## Spag8 (Sperm-associated antigen 8) in Mus musculus

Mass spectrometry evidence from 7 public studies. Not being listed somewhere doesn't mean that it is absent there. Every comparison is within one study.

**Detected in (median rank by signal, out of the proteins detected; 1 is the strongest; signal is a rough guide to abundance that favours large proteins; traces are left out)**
sperm  no. 1800 of 4600 (2 studies, 940 to 2600)
testis  no. 2700 of 7200 (2 studies, 2700 to 2800)
round spermatids  no. 2800 of 6100 (2 studies, 2700 to 2900)

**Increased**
early diplotene vs late pachytene spermatocytes [sorted male germ cells from mouse testis]: 2-fold (n=3)

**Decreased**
NHWD870 (4 mg/kg, 3 weeks) vs untreated [testis of six-week-old male C57 mice]: 1.6-fold (n=3)